## LOC100799026 – 60S ribosomal export protein NMD3, Glycine max [I1LM96]

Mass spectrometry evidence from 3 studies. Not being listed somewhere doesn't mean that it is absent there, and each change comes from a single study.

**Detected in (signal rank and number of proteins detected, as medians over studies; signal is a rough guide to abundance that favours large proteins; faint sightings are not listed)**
- seed | no. 1500 of 3500 (1 study)
- alternative protein food | no. 2300 of 4300 (1 study)

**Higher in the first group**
- flooding (2 days) vs non-flooded, in wild type [roots including hypocotyl of 4-day-old soybean seedlings, cultivar Enrei]: 3.3x (n=3)